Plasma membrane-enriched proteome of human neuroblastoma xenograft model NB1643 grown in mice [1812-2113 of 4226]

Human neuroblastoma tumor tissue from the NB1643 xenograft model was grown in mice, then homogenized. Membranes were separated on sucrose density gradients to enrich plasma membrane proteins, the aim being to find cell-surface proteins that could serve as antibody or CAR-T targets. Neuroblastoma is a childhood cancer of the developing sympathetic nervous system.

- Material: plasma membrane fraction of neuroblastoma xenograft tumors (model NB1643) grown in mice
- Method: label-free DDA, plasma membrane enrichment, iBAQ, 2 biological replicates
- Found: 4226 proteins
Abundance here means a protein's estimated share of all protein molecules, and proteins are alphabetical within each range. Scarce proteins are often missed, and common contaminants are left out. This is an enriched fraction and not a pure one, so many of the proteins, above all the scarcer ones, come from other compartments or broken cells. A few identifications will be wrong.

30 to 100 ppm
ALG8 (Dolichyl pyrophosphate Glc1Man9GlcNAc2 alpha-1,3-glucosyltransferase) [Q9BVK2]; ATXN2 (Ataxin-2) [Q99700]; DAG1 (Dystroglycan 1) [Q14118]; FTL (Ferritin light chain) [P02792]; GLUD1/GLUD2 (Glutamate dehydrogenase 1, mitochondrial) [P00367]; GNS (N-acetylglucosamine-6-sulfatase) [P15586]; HEATR6 (HEAT repeat-containing protein 6) [Q6AI08]; HNRNPUL2 (Heterogeneous nuclear ribonucleoprotein U-like protein 2) [Q1KMD3]; IGSF8 (Immunoglobulin superfamily member 8) [Q969P0]; LAP3 (Cytosol aminopeptidase) [P28838]; LGALS8 (Galectin-8) [O00214]; METTL17 (Ribosome assembly protein METTL17, mitochondrial) [Q9H7H0]; NACA (Nascent polypeptide-associated complex subunit alpha, muscle-specific form) [E9PAV3]; NDUFV3 (NADH dehydrogenase [ubiquinone] flavoprotein 3, mitochondrial) [P56181]; NFXL1 (NF-X1-type zinc finger protein NFXL1) [Q6ZNB6].
NIT2 (Omega-amidase NIT2) [Q9NQR4]; NOP56 (Nucleolar protein 56) [O00567]; NPTN (Neuroplastin) [Q9Y639]; NUP35 (Nucleoporin NUP35) [Q8NFH5]; PFKL (ATP-dependent 6-phosphofructokinase, liver type) [P17858]; PHOX2B (Paired mesoderm homeobox protein 2B) [Q99453]; PIN4 (Peptidyl-prolyl cis-trans isomerase NIMA-interacting 4) [Q9Y237]; PMM2 (Phosphomannomutase 2) [O15305]; POLR2E (DNA-directed RNA polymerases I, II, and III subunit RPABC1) [P19388]; PPIC (Peptidyl-prolyl cis-trans isomerase C) [P45877]; PPP5C (Serine/threonine-protein phosphatase 5) [P53041]; PSEN1 (Presenilin-1) [P49768]; PSMD8 (26S proteasome non-ATPase regulatory subunit 8) [P48556]; RFC3 (Replication factor C subunit 3) [P40938]; SNX1 (Sorting nexin-1) [Q13596].
SRI (Sorcin) [P30626]; TTC9B (Tetratricopeptide repeat protein 9B) [Q8N6N2]; UBE2E3 (Ubiquitin-conjugating enzyme E2 E3) [Q969T4].

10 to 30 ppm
AAR2 (Protein AAR2 homolog) [Q9Y312]; ABCA3 (Phospholipid-transporting ATPase ABCA3) [Q99758]; ABHD10 (Palmitoyl-protein thioesterase ABHD10, mitochondrial) [Q9NUJ1]; ACTBL2 (Beta-actin-like protein 2) [Q562R1]; ADCY6 (Adenylate cyclase type 6) [O43306]; AGAP3 (Arf-GAP with GTPase, ANK repeat and PH domain-containing protein 3) [Q96P47]; AHCYL1 (S-adenosylhomocysteine hydrolase-like protein 1) [O43865]; AIMP2 (Aminoacyl tRNA synthase complex-interacting multifunctional protein 2) [Q13155]; AK2 (Adenylate kinase 2, mitochondrial) [P54819]; AKAP8 (A-kinase anchor protein 8) [O43823]; ALDH2 (Aldehyde dehydrogenase, mitochondrial) [P05091]; ALG11 (GDP-Man:Man(3)GlcNAc(2)-PP-Dol alpha-1,2-mannosyltransferase) [Q2TAA5]; ALG6 (Dolichyl pyrophosphate Man9GlcNAc2 alpha-1,3-glucosyltransferase) [Q9Y672]; ANKH (Mineralization regulator ANKH) [Q9HCJ1]; ANO6 (Anoctamin-6) [Q4KMQ2]; ANXA1 (Annexin A1) [P04083]; AP2S1 (AP-2 complex subunit sigma) [P53680]; AP3D1 (AP-3 complex subunit delta-1) [O14617]; AP3M1 (AP-3 complex subunit mu-1) [Q9Y2T2]; APOO (MICOS complex subunit MIC26) [Q9BUR5]; ATAD3A (ATPase family AAA domain-containing protein 3A) [Q9NVI7]; ATAT1 (Alpha-tubulin N-acetyltransferase 1) [Q5SQI0]; ATP6AP1 (V-type proton ATPase subunit S1) [Q15904]; ATP6V0D2 (V-type proton ATPase subunit d 2) [Q8N8Y2]; ATP8A1 (Phospholipid-transporting ATPase IA) [Q9Y2Q0]; B2M (Beta-2-microglobulin) [P61769].
BCCIP (BRCA2 and CDKN1A-interacting protein) [Q9P287]; BLOC1S2 (Biogenesis of lysosome-related organelles complex 1 subunit 2) [Q6QNY1]; BORCS5 (BLOC-1-related complex subunit 5) [Q969J3]; BORCS7 (BLOC-1-related complex subunit 7) [Q96B45]; BRD4 (Bromodomain-containing protein 4) [O60885]; BROX (BRO1 domain-containing protein BROX) [Q5VW32]; BZW2 (eIF5-mimic protein 1) [Q9Y6E2]; C19orf25 (UPF0449 protein C19orf25) [Q9UFG5]; CACNG4 (Voltage-dependent calcium channel gamma-4 subunit) [Q9UBN1]; CAPN1 (Calpain-1 catalytic subunit) [P07384]; CAPNS1 (Calpain small subunit 1) [P04632]; CASP3 (Caspase-3) [P42574]; CCDC134 (Coiled-coil domain-containing protein 134) [Q9H6E4]; CCT6B (T-complex protein 1 subunit zeta-2) [Q92526]; CDC42SE2 (CDC42 small effector protein 2) [Q9NRR3]; CELSR3 (Cadherin EGF LAG seven-pass G-type receptor 3) [Q9NYQ7]; CENPV (Centromere protein V) [Q7Z7K6]; CHID1 (Chitinase domain-containing protein 1) [Q9BWS9]; CHMP3 (Charged multivesicular body protein 3) [Q9Y3E7]; CLDND1 (Claudin domain-containing protein 1) [Q9NY35]; CLNS1A (Methylosome subunit pICln) [P54105]; CMBL (Carboxymethylenebutenolidase homolog) [Q96DG6]; CMPK1 (UMP-CMP kinase) [P30085]; CNKSR2 (Connector enhancer of kinase suppressor of ras 2) [Q8WXI2]; CNNM3 (Metal transporter CNNM3) [Q8NE01]; CNNM4 (Metal transporter CNNM4) [Q6P4Q7].
CNTN2 (Contactin-2) [Q02246]; COMMD2 (COMM domain-containing protein 2) [Q86X83]; COMMD3 (COMM domain-containing protein 3) [Q9UBI1]; CORO7 (Coronin-7) [P57737]; COX15 (Heme A synthase COX15) [Q7KZN9]; CPLX2 (Complexin-2) [Q6PUV4]; CPPED1 (Serine/threonine-protein phosphatase CPPED1) [Q9BRF8]; CPT1C (Palmitoyl thioesterase CPT1C) [Q8TCG5]; CSK (Tyrosine-protein kinase CSK) [P41240]; CSNK1E (Casein kinase I isoform epsilon) [P49674]; CUL5 (Cullin-5) [Q93034]; CYFIP1 (Cytoplasmic FMR1-interacting protein 1) [Q7L576]; CYP20A1 (Cytochrome P450 20A1) [Q6UW02]; DCHS1 (Protocadherin-16) [Q96JQ0]; DDC (Aromatic-L-amino-acid decarboxylase) [P20711]; DDT/DDTL (D-dopachrome decarboxylase) [P30046]; DDX17 (Probable ATP-dependent RNA helicase DDX17) [Q92841]; DES (Desmin) [P17661]; DGAT1 (Diacylglycerol O-acyltransferase 1) [O75907]; DLAT (Dihydrolipoyllysine-residue acetyltransferase component of pyruvate dehydrogenase complex, mitochondrial) [P10515]; DLG1 (Disks large homolog 1) [Q12959]; DNAJC11 (DnaJ homolog subfamily C member 11) [Q9NVH1]; DNM2 (Dynamin-2) [P50570]; EFNB1 (Ephrin-B1) [P98172]; EFNB3 (Ephrin-B3) [Q15768]; EI24 (Etoposide-induced protein 2.4 homolog) [O14681].
EIF1AY (Eukaryotic translation initiation factor 1A, Y-chromosomal) [O14602]; EIF1B (Eukaryotic translation initiation factor 1b) [O60739]; EIF2S2 (Eukaryotic translation initiation factor 2 subunit 2) [P20042]; EIF3A (Eukaryotic translation initiation factor 3 subunit A) [Q14152]; EIF3D (Eukaryotic translation initiation factor 3 subunit D) [O15371]; EIF3H (Eukaryotic translation initiation factor 3 subunit H) [O15372]; EIF4G1 (Eukaryotic translation initiation factor 4 gamma 1) [Q04637]; EPHB2 (Ephrin type-B receptor 2) [P29323]; ERGIC3 (Endoplasmic reticulum-Golgi intermediate compartment protein 3) [Q9Y282]; ESYT2 (Extended synaptotagmin-2) [A0FGR8]; EXOC4 (Exocyst complex component 4) [Q96A65]; EXOC7 (Exocyst complex component 7) [Q9UPT5]; EXOSC5 (Exosome complex component RRP46) [Q9NQT4]; FAM98B (Protein FAM98B) [Q52LJ0]; FBL (rRNA 2'-O-methyltransferase fibrillarin) [P22087]; FLNB (Filamin-B) [O75369]; FN3K (Fructosamine-3-kinase) [Q9H479]; FNBP1L (Formin-binding protein 1-like) [Q5T0N5]; FSD1 (Fibronectin type III and SPRY domain-containing protein 1) [Q9BTV5]; FTO (Alpha-ketoglutarate-dependent dioxygenase FTO) [Q9C0B1]; GABRB3 (Gamma-aminobutyric acid receptor subunit beta-3) [P28472]; GHDC (GH3 domain-containing protein) [Q8N2G8]; GLB1 (Beta-galactosidase) [P16278]; GLRX5 (Glutaredoxin-related protein 5, mitochondrial) [Q86SX6]; GMPS (GMP synthase [glutamine-hydrolyzing]) [P49915]; GNA14 (Guanine nucleotide-binding protein subunit alpha-14) [O95837].
GNB5 (Guanine nucleotide-binding protein subunit beta-5) [O14775]; GNPAT (Dihydroxyacetone phosphate acyltransferase) [O15228]; GOSR1 (Golgi SNAP receptor complex member 1) [O95249]; GPHN (Gephyrin) [Q9NQX3]; GRID1 (Glutamate receptor ionotropic, delta-1) [Q9ULK0]; GSK3A (Glycogen synthase kinase-3 alpha) [P49840]; HGSNAT (Heparan-alpha-glucosaminide N-acetyltransferase) [Q68CP4]; HLA-A (HLA class I histocompatibility antigen, A alpha chain) [P04439]; HNRNPLL (Heterogeneous nuclear ribonucleoprotein L-like) [Q8WVV9]; HPF1 (Histone PARylation factor 1) [Q9NWY4]; HSBP1 (Heat shock factor-binding protein 1) [O75506]; HSPBP1 (Hsp70-binding protein 1) [Q9NZL4]; ICA1 (Islet cell autoantigen 1) [Q05084]; IQGAP1 (Ras GTPase-activating-like protein IQGAP1) [P46940]; ITGA6 (Integrin alpha-6) [P23229]; ITGAV (Integrin alpha-V) [P06756]; JAM2 (Junctional adhesion molecule B) [P57087]; JAM3 (Junctional adhesion molecule C) [Q9BX67]; KARS1 (Lysine--tRNA ligase) [Q15046]; KIDINS220 (Kinase D-interacting substrate of 220 kDa) [Q9ULH0]; KIT (Mast/stem cell growth factor receptor Kit) [P10721]; KLC4 (Kinesin light chain 4) [Q9NSK0]; LAMP2 (Lysosome-associated membrane glycoprotein 2) [P13473]; LEMD2 (LEM domain-containing protein 2) [Q8NC56]; LMBRD2 (G-protein coupled receptor-associated protein LMBRD2) [Q68DH5]; LRRC47 (Leucine-rich repeat-containing protein 47) [Q8N1G4].
LRRC8D (Volume-regulated anion channel subunit LRRC8D) [Q7L1W4]; LUC7L3 (Luc7-like protein 3) [O95232]; MAD2L1 (Mitotic spindle assembly checkpoint protein MAD2A) [Q13257]; MAPRE2 (Microtubule-associated protein RP/EB family member 2) [Q15555]; ME2 (NAD-dependent malic enzyme, mitochondrial) [P23368]; MFN2 (Mitofusin-2) [O95140]; MRPL16 (Large ribosomal subunit protein uL16m) [Q9NX20]; MRPL22 (Large ribosomal subunit protein uL22m) [Q9NWU5]; MRPL37 (Large ribosomal subunit protein mL37) [Q9BZE1]; MRPL4 (Large ribosomal subunit protein uL4m) [Q9BYD3]; MSI2 (RNA-binding protein Musashi homolog 2) [Q96DH6]; MVB12B (Multivesicular body subunit 12B) [Q9H7P6]; MYO1C (Unconventional myosin-Ic) [O00159]; NDUFAF2 (NADH dehydrogenase [ubiquinone] 1 alpha subcomplex assembly factor 2) [Q8N183]; NDUFB7 (NADH dehydrogenase [ubiquinone] 1 beta subcomplex subunit 7) [P17568]; NECAP1 (Adaptin ear-binding coat-associated protein 1) [Q8NC96]; NEDD4L (E3 ubiquitin-protein ligase NEDD4-like) [Q96PU5]; NELFCD (Negative elongation factor C/D) [Q8IXH7]; NHERF2 (Na(+)/H(+) exchange regulatory cofactor NHE-RF2) [Q15599]; NMT1 (Glycylpeptide N-tetradecanoyltransferase 1) [P30419]; NPC1 (NPC intracellular cholesterol transporter 1) [O15118]; NRAS (GTPase NRas) [P01111]; NRP2 (Neuropilin-2) [O60462]; NRSN2 (Neurensin-2) [Q9GZP1]; NT5C (5'(3')-deoxyribonucleotidase, cytosolic type) [Q8TCD5]; NUDC (Nuclear migration protein nudC) [Q9Y266].
NUDT15 (Nucleotide triphosphate diphosphatase NUDT15) [Q9NV35]; NUP58 (Nucleoporin p58/p45) [Q9BVL2]; NUP88 (Nuclear pore complex protein Nup88) [Q99567]; OGA (Protein O-GlcNAcase) [O60502]; OS9 (Protein OS-9) [Q13438]; OSTM1 (Osteopetrosis-associated transmembrane protein 1) [Q86WC4]; PCBD1 (Pterin-4-alpha-carbinolamine dehydratase) [P61457]; PCDHA3 (Protocadherin alpha-3) [Q9Y5H8]; PDCL3 (Phosducin-like protein 3) [Q9H2J4]; PDE6D (Retinal rod rhodopsin-sensitive cGMP 3',5'-cyclic phosphodiesterase subunit delta) [O43924]; PDF (Peptide deformylase, mitochondrial) [Q9HBH1]; PDLIM1 (PDZ and LIM domain protein 1) [O00151]; PGAP4 (GPI-N-acetylgalactosamine transferase PGAP4) [Q9BRR3]; PICK1 (PRKCA-binding protein) [Q9NRD5]; PLCG1 (1-phosphatidylinositol 4,5-bisphosphate phosphodiesterase gamma-1) [P19174]; PLEKHO1 (Pleckstrin homology domain-containing family O member 1) [Q53GL0]; PLPP3 (Phospholipid phosphatase 3) [O14495]; PLPPR2 (Phospholipid phosphatase-related protein type 2) [Q96GM1]; PNPO (Pyridoxine-5'-phosphate oxidase) [Q9NVS9]; POGLUT1 (Protein O-glucosyltransferase 1) [Q8NBL1]; POLR2J3/POLR2J2/POLR2J (DNA-directed RNA polymerase II subunit RPB11-b2) [Q9H1A7]; POR (NADPH--cytochrome P450 reductase) [P16435]; PPM1A (Protein phosphatase 1A) [P35813]; PPM1E (Protein phosphatase 1E) [Q8WY54]; PPM1G (Protein phosphatase 1G) [O15355]; PRSS12 (Neurotrypsin) [P56730].
PSD3 (PH and SEC7 domain-containing protein 3) [Q9NYI0]; PSMD10 (26S proteasome non-ATPase regulatory subunit 10) [O75832]; PSMD5 (26S proteasome non-ATPase regulatory subunit 5) [Q16401]; PTDSS2 (Phosphatidylserine synthase 2) [Q9BVG9]; PTPA (Serine/threonine-protein phosphatase 2A activator) [Q15257]; PTPN23 (Tyrosine-protein phosphatase non-receptor type 23) [Q9H3S7]; PTPN9 (Tyrosine-protein phosphatase non-receptor type 9) [P43378]; QPRT (Nicotinate-nucleotide pyrophosphorylase [carboxylating]) [Q15274]; RAB11A (Ras-related protein Rab-11A) [P62491]; RAB27B (Ras-related protein Rab-27B) [O00194]; RAB3GAP1 (Rab3 GTPase-activating protein catalytic subunit) [Q15042]; RETREG3 (Reticulophagy regulator 3) [Q86VR2]; RFC2 (Replication factor C subunit 2) [P35250]; RFC4 (Replication factor C subunit 4) [P35249]; RGS4 (Regulator of G-protein signaling 4) [P49798]; RRM2 (Ribonucleoside-diphosphate reductase subunit M2) [P31350]; RTN4R (Reticulon-4 receptor) [Q9BZR6]; SCAMP4 (Secretory carrier-associated membrane protein 4) [Q969E2]; SCP2 (Sterol carrier protein 2) [P22307]; SCPEP1 (Retinoid-inducible serine carboxypeptidase) [Q9HB40]; SEC23A (Protein transport protein Sec23A) [Q15436]; SEC23B (Protein transport protein Sec23B) [Q15437]; SEC24C (Protein transport protein Sec24C) [P53992]; SELENOT (Thioredoxin reductase-like selenoprotein T) [P62341]; SEPHS1 (Selenide, water dikinase 1) [P49903]; SERPINC1 (Antithrombin-III) [P01008].
SF3B2 (Splicing factor 3B subunit 2) [Q13435]; SF3B5 (Splicing factor 3B subunit 5) [Q9BWJ5]; SFT2D3 (Vesicle transport protein SFT2C) [Q587I9]; SH3BGRL (Adapter SH3BGRL) [O75368]; SH3GLB1 (Endophilin-B1) [Q9Y371]; SH3GLB2 (Endophilin-B2) [Q9NR46]; SHOC2 (Leucine-rich repeat protein SHOC-2) [Q9UQ13]; SLC1A1 (Excitatory amino acid transporter 3) [P43005]; SLC29A1 (Equilibrative nucleoside transporter 1) [Q99808]; SLC29A3 (Equilibrative nucleoside transporter 3) [Q9BZD2]; SLC30A9 (Proton-coupled zinc antiporter SLC30A9, mitochondrial) [Q6PML9]; SLC35E1 (Solute carrier family 35 member E1) [Q96K37]; SLC35F6 (Solute carrier family 35 member F6) [Q8N357]; SLC39A11 (Zinc transporter ZIP11) [Q8N1S5]; SLC39A9 (Zinc transporter ZIP9) [Q9NUM3]; SLC9A6 (Sodium/hydrogen exchanger 6) [Q92581]; SMARCB1 (SWI/SNF-related matrix-associated actin-dependent regulator of chromatin subfamily B member 1) [Q12824]; SMC2 (Structural maintenance of chromosomes protein 2) [O95347]; SMPD4 (Sphingomyelin phosphodiesterase 4) [Q9NXE4]; SNAP29 (Synaptosomal-associated protein 29) [O95721]; SNAPIN (SNARE-associated protein Snapin) [O95295]; SORL1 (Sortilin-related receptor) [Q92673]; SPTBN2 (Spectrin beta chain, non-erythrocytic 2) [O15020]; SRR (Serine racemase) [Q9GZT4]; SRSF10 (Serine/arginine-rich splicing factor 10) [O75494]; STARD3 (StAR-related lipid transfer protein 3) [Q14849].
STARD3NL (STARD3 N-terminal-like protein) [O95772]; STAT1 (Signal transducer and activator of transcription 1-alpha/beta) [P42224]; STMN4 (Stathmin-4) [Q9H169]; STX10 (Syntaxin-10) [O60499]; SUMF2 (Inactive C-alpha-formylglycine-generating enzyme 2) [Q8NBJ7]; SUPT16H (FACT complex subunit SPT16) [Q9Y5B9]; SYP (Synaptophysin) [P08247]; TBC1D15 (TBC1 domain family member 15) [Q8TC07]; TCTA (T-cell leukemia translocation-altered gene protein) [P57738]; TEX264 (Testis-expressed protein 264) [Q9Y6I9]; TGFBR1 (TGF-beta receptor type-1) [P36897]; TMEM178B (Transmembrane protein 178B) [H3BS89]; TMEM59 (Transmembrane protein 59) [Q9BXS4]; TMEM9B (Transmembrane protein 9B) [Q9NQ34]; TMTC4 (Protein O-mannosyl-transferase TMTC4) [Q5T4D3]; TOP2B (DNA topoisomerase 2-beta) [Q02880]; TPPP3 (Tubulin polymerization-promoting protein family member 3) [Q9BW30]; TRA2B (Transformer-2 protein homolog beta) [P62995]; TWF2 (Twinfilin-2) [Q6IBS0]; TXN2 (Thioredoxin, mitochondrial) [Q99757]; TXNRD1 (Thioredoxin reductase 1, cytoplasmic) [Q16881]; UBA3 (NEDD8-activating enzyme E1 catalytic subunit) [Q8TBC4]; UBAC2 (Ubiquitin-associated domain-containing protein 2) [Q8NBM4]; UBE2C (Ubiquitin-conjugating enzyme E2 C) [O00762]; UBE2G1 (Ubiquitin-conjugating enzyme E2 G1) [P62253]; UBE2V2 (Ubiquitin-conjugating enzyme E2 variant 2) [Q15819].
UGP2 (UTP--glucose-1-phosphate uridylyltransferase) [Q16851]; UNC5C (Netrin receptor UNC5C) [O95185]; UQCC1 (Ubiquinol-cytochrome c reductase complex assembly factor 1) [Q9NVA1]; VPS4B (Vacuolar protein sorting-associated protein 4B) [O75351]; WDR47 (WD repeat-containing protein 47) [O94967]; XPO7 (Exportin-7) [Q9UIA9]; YARS1 (Tyrosine--tRNA ligase, cytoplasmic) [P54577]; YES1 (Tyrosine-protein kinase Yes) [P07947]; ZNF207 (BUB3-interacting and GLEBS motif-containing protein ZNF207) [O43670].